**TGF-β-induced changes in the proteome of human LX2 hepatic stellate cells**

Human LX2 hepatic stellate cells were treated with TGF-β in serum-free medium and compared with cells in serum-free medium alone. TGF-β is the main cytokine that activates stellate cells into collagen-producing myofibroblasts in liver fibrosis.

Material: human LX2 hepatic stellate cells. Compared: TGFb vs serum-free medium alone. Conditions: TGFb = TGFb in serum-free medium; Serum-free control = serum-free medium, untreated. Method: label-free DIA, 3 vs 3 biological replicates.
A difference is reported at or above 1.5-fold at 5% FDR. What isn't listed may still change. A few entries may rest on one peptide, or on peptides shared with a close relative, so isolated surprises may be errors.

Of 7426 proteins tested, 111 were higher and 41 lower in “TGFb” than in “Serum-free control”.

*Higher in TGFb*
- TGFBI, Transforming growth factor-beta-induced protein ig-h3 — 10-fold, 3/3 agree
- SPSB1, SPRY domain-containing SOCS box protein 1 — 6.1-fold, 3/3 agree
- NUAK1, NUAK family SNF1-like kinase 1 — 5.7-fold, 3/3 agree
- THBS1, Thrombospondin-1 — 5.3-fold, 3/3 agree
- JUNB, Transcription factor JunB — 5.1-fold, 3/3 agree
- BMP1, Bone morphogenetic protein 1 — 4.9-fold, 3/3 agree
- COL5A1, Collagen alpha-1(V) chain — 4.8-fold, 3/3 agree
- TSPAN2, Tetraspanin-2 — 4.6-fold, 3/3 agree
- BHLHE40, Class E basic helix-loop-helix protein 40 — 4.2-fold, 3/3 agree
- AMIGO2, Amphoterin-induced protein 2 — 4-fold, 3/3 agree
- COL16A1, Collagen alpha-1(XVI) chain — 4-fold, 3/3 agree
- ADAM19, Disintegrin and metalloproteinase domain-containing protein 19 — 3.9-fold, 3/3 agree
- VCAN, Versican core protein — 3.9-fold, 3/3 agree
- AEBP1, Adipocyte enhancer-binding protein 1 — 3.8-fold, 3/3 agree
- PIK3IP1, Phosphoinositide-3-kinase-interacting protein 1 — 3.4-fold, 3/3 agree
- ADAM12, Disintegrin and metalloproteinase domain-containing protein 12 — 3.3-fold, 3/3 agree
- JAG1, Protein jagged-1 — 3.1-fold, 3/3 agree
- NRP2, Neuropilin-2 — 3.1-fold, 3/3 agree
- LMCD1, LIM and cysteine-rich domains protein 1 — 3-fold, 3/3 agree
- BMPR2, Bone morphogenetic protein receptor type-2 — 2.9-fold, 3/3 agree
- CCN2, CCN family member 2 — 2.9-fold, 3/3 agree
- ACKR3, Atypical chemokine receptor 3 — 2.9-fold, 3/3 agree
- LTBP2, Latent-transforming growth factor beta-binding protein 2 — 2.8-fold, 3/3 agree
- STK17B, Serine/threonine-protein kinase 17B — 2.8-fold, 3/3 agree
- SERPINE1, Plasminogen activator inhibitor 1 — 2.7-fold, 3/3 agree
- DSP, Desmoplakin — 2.7-fold, 3/3 agree
- WNT5B, Protein Wnt-5b — 2.7-fold, 3/3 agree
- RHOB, Rho-related GTP-binding protein RhoB — 2.6-fold, 3/3 agree
- TNC, Tenascin — 2.6-fold, 3/3 agree
- SH3PXD2A, SH3 and PX domain-containing protein 2A — 2.5-fold, 3/3 agree
- NKX3-1, Homeobox protein Nkx-3.1 — 2.5-fold, 3/3 agree
- MYO10, Unconventional myosin-X — 2.5-fold, 3/3 agree
- TBX3, T-box transcription factor TBX3 — 2.4-fold, 3/3 agree
- COL1A1, Collagen alpha-1(I) chain — 2.4-fold, 3/3 agree
- FZD8, Frizzled-8 — 2.4-fold, 3/3 agree
- UCK2, Uridine-cytidine kinase 2 — 2.3-fold, 3/3 agree
- ODC1, Ornithine decarboxylase — 2.2-fold, 3/3 agree
- DMD, Dystrophin — 2.2-fold, 3/3 agree
- FOXP1, Forkhead box protein P1 — 2.2-fold, 3/3 agree
- FRMD6, FERM domain-containing protein 6 — 2.2-fold, 3/3 agree
- RUNX1, Runt-related transcription factor 1 — 2.2-fold, 3/3 agree
- NOCT, Nocturnin — 2.2-fold, 3/3 agree
- TNFRSF12A, Tumor necrosis factor receptor superfamily member 12A — 2.2-fold, 3/3 agree
- SERPINE2, Glia-derived nexin — 2.1-fold, 3/3 agree
- ITGA11, Integrin alpha-11 — 2.1-fold, 3/3 agree
- SPARC, SPARC — 2.1-fold, 3/3 agree
- DLC1, Rho GTPase-activating protein 7 — 2.1-fold, 3/3 agree
- ID1, DNA-binding protein inhibitor ID-1 — 2.1-fold, 3/3 agree
- TCF4, Transcription factor 4 — 2.1-fold, 3/3 agree
- NEDD9, Enhancer of filamentation 1 — 2.1-fold, 3/3 agree
- ABCA1, Phospholipid-transporting ATPase ABCA1 — 2.1-fold, 3/3 agree
- PHLDB1, Pleckstrin homology-like domain family B member 1 — 2-fold, 3/3 agree
- SHROOM2, Protein Shroom2 — 2-fold, 3/3 agree
- MEGF6, Multiple epidermal growth factor-like domains protein 6 — 2-fold, 3/3 agree
- DTNA, Dystrobrevin alpha — 2-fold, 2/2 agree
- NUPR1, Nuclear protein 1 — 2-fold, 3/3 agree
- DENND2B, DENN domain-containing protein 2B — 2-fold, 3/3 agree
- TGFB2, Transforming growth factor beta-2 proprotein — 2-fold, 3/3 agree
- COL4A1, Collagen alpha-1(IV) chain — 1.9-fold, 3/3 agree
- GALNT10, Polypeptide N-acetylgalactosaminyltransferase 10 — 1.9-fold, 3/3 agree
- HTRA1, Serine protease HTRA1 — 1.9-fold, 3/3 agree
- LOX, Protein-lysine 6-oxidase — 1.9-fold, 3/3 agree
- ENG, Endoglin — 1.9-fold, 3/3 agree
- ZFP36L1, mRNA decay activator protein ZFP36L1 — 1.8-fold, 3/3 agree
- LRRC15, Leucine-rich repeat-containing protein 15 — 1.8-fold, 3/3 agree
- PLXND1, Plexin-D1 — 1.8-fold, 3/3 agree
- DCBLD1, Discoidin, CUB and LCCL domain-containing protein 1 — 1.8-fold, 3/3 agree
- PNMA1, Paraneoplastic antigen Ma1 — 1.8-fold, 3/3 agree
- TARS3, Threonine--tRNA ligase 2, cytoplasmic — 1.8-fold, 3/3 agree
- TUFT1, Tuftelin — 1.8-fold, 3/3 agree
- EPHB2, Ephrin type-B receptor 2 — 1.8-fold, 3/3 agree
- ARHGEF40, Rho guanine nucleotide exchange factor 40 — 1.8-fold, 3/3 agree
- CDH11, Cadherin-11 — 1.8-fold, 3/3 agree
- SYNE1, Nesprin-1 — 1.8-fold, 3/3 agree
- GLI2, Zinc finger protein GLI2 — 1.8-fold, 3/3 agree
- FHL3, Four and a half LIM domains protein 3 — 1.8-fold, 3/3 agree
- STARD10, START domain-containing protein 10 — 1.8-fold, 3/3 agree
- TNS1, Tensin-1 — 1.7-fold, 3/3 agree
- GFPT2, Glutamine--fructose-6-phosphate aminotransferase [isomerizing] 2 — 1.7-fold, 3/3 agree
- APBB2, Amyloid beta precursor protein binding family B member 2 — 1.7-fold, 3/3 agree
- JPT2, Jupiter microtubule associated homolog 2 — 1.7-fold, 3/3 agree
- MYO1D, Unconventional myosin-Id — 1.7-fold, 3/3 agree
- SPOCK1, Testican-1 — 1.7-fold, 3/3 agree
- MRTO4, mRNA turnover protein 4 homolog — 1.7-fold, 3/3 agree
- COL5A2, Collagen alpha-2(V) chain — 1.6-fold, 3/3 agree
- JAM2, Junctional adhesion molecule B — 1.6-fold, 3/3 agree
- TIMP3, Metalloproteinase inhibitor 3 — 1.6-fold, 3/3 agree
- FNDC3B, Fibronectin type III domain-containing protein 3B — 1.6-fold, 3/3 agree
- PALLD, Palladin — 1.6-fold, 3/3 agree
- SIRPA, Tyrosine-protein phosphatase non-receptor type substrate 1 — 1.6-fold, 3/3 agree
- SEC14L2, SEC14-like protein 2 — 1.6-fold, 3/3 agree
- SH3RF3, E3 ubiquitin-protein ligase SH3RF3 — 1.6-fold, 3/3 agree
- COL6A3, Collagen alpha-3(VI) chain — 1.6-fold, 3/3 agree
- SPECC1, Cytospin-B — 1.6-fold, 3/3 agree
- FAM83G, Protein FAM83G — 1.6-fold, 3/3 agree
- MICAL2, [F-actin]-monooxygenase MICAL2 — 1.6-fold, 3/3 agree
- FBN1, Fibrillin-1 — 1.6-fold, 3/3 agree
- LYPLA1, Acyl-protein thioesterase 1 — 1.6-fold, 3/3 agree
- ABHD4, (Lyso)-N-acylphosphatidylethanolamine lipase — 1.6-fold, 3/3 agree
- FADS3, Fatty acid desaturase 3 — 1.5-fold, 3/3 agree
- LIMK1, LIM domain kinase 1 — 1.5-fold, 3/3 agree
- TLE3, Transducin-like enhancer protein 3 — 1.5-fold, 3/3 agree
- FN1, Fibronectin — 1.5-fold, 3/3 agree
- LDB1, LIM domain-binding protein 1 — 1.5-fold, 3/3 agree
- SLC4A2, Anion exchange protein 2 — 1.5-fold, 3/3 agree
- LGMN, Legumain — 1.5-fold, 3/3 agree
- PTPRK, Receptor-type tyrosine-protein phosphatase kappa — 1.5-fold, 3/3 agree
- PGM2L1, Glucose 1,6-bisphosphate synthase — 1.5-fold, 3/3 agree
- ZNF281, Zinc finger protein 281 — 1.5-fold, 3/3 agree
- PXDN, Peroxidasin homolog — 1.5-fold, 3/3 agree
- PCDHB11, Protocadherin beta-11 — 1.5-fold, 3/3 agree

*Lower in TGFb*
- ENO3, Beta-enolase — 4.7-fold, 3/3 agree
- TRERF1, Transcriptional-regulating factor 1 — 3.8-fold, 3/3 agree
- STK32B, Serine/threonine-protein kinase 32B — 3.8-fold, 3/3 agree
- LIFR, Leukemia inhibitory factor receptor — 3.3-fold, 3/3 agree
- DCDC2, Doublecortin domain-containing protein 2 — 3.1-fold, 3/3 agree
- SFRP1, Secreted frizzled-related protein 1 — 2.9-fold, 3/3 agree
- CPNE2, Copine-2 — 2.8-fold, 2/2 agree
- MMP1, Interstitial collagenase — 2.8-fold, 3/3 agree
- ATP8B1, Phospholipid-transporting ATPase IC — 2.6-fold, 3/3 agree
- CLDN11, Claudin-11 — 2.5-fold, 3/3 agree
- TGM2, Protein-glutamine gamma-glutamyltransferase 2 — 2.5-fold, 3/3 agree
- VSIR, V-type immunoglobulin domain-containing suppressor of T-cell activation — 2.5-fold, 3/3 agree
- CERK, Ceramide kinase — 2.3-fold, 3/3 agree
- IGFBP5, Insulin-like growth factor-binding protein 5 — 2.3-fold, 3/3 agree
- HOXB4, Homeobox protein Hox-B4 — 2.2-fold, 3/3 agree
- DKK1, Dickkopf-related protein 1 — 2.1-fold, 3/3 agree
- SYNPO2, Synaptopodin-2 — 2-fold, 3/3 agree
- CKMT1A, Creatine kinase U-type, mitochondrial — 2-fold, 3/3 agree
- STMN3, Stathmin-3 — 2-fold, 3/3 agree
- TOX2, TOX high mobility group box family member 2 — 1.9-fold, 3/3 agree
- PLIN2, Perilipin-2 — 1.9-fold, 3/3 agree
- ROR1, Inactive tyrosine-protein kinase transmembrane receptor ROR1 — 1.8-fold, 3/3 agree
- ARHGAP29, Rho GTPase-activating protein 29 — 1.8-fold, 3/3 agree
- VIM, Vimentin — 1.8-fold, 3/3 agree
- JUND, Transcription factor JunD — 1.7-fold, 3/3 agree
- DCBLD2, Discoidin, CUB and LCCL domain-containing protein 2 — 1.7-fold, 3/3 agree
- CLEC11A, C-type lectin domain family 11 member A — 1.7-fold, 3/3 agree
- PPL, Periplakin — 1.7-fold, 3/3 agree
- BCHE, Cholinesterase — 1.7-fold, 3/3 agree
- CDCP1, CUB domain-containing protein 1 — 1.6-fold, 3/3 agree
- PDCD4, Programmed cell death protein 4 — 1.6-fold, 3/3 agree
- RND3, Rho-related GTP-binding protein RhoE — 1.6-fold, 3/3 agree
- DAB2, Disabled homolog 2 — 1.6-fold, 3/3 agree
- OGFOD2, 2-oxoglutarate and iron-dependent oxygenase domain-containing protein 2 — 1.6-fold, 3/3 agree
- FOXRED2, FAD-dependent oxidoreductase domain-containing protein 2 — 1.6-fold, 3/3 agree
- TMEM200A, Transmembrane protein 200A — 1.6-fold, 3/3 agree
- TM4SF1, Transmembrane 4 L6 family member 1 — 1.6-fold, 3/3 agree
- NR2F2, COUP transcription factor 2 — 1.5-fold, 3/3 agree
- UCK1, Uridine-cytidine kinase 1 — 1.5-fold, 3/3 agree
- OCLN, Occludin — 1.5-fold, 3/3 agree
- AK5, Adenylate kinase isoenzyme 5 — 1.5-fold, 3/3 agree

Well-known SMAD targets rise, including TGFBI, SERPINE1 (PAI-1), CCN2 (CTGF), JUNB and BHLHE40. Matrix proteins such as COL5A1, COL16A1, versican and BMP1 also increase, matching myofibroblast activation. Proteins that fall include the Wnt antagonists SFRP1 and DKK1, IGFBP5 and the collagenase MMP1.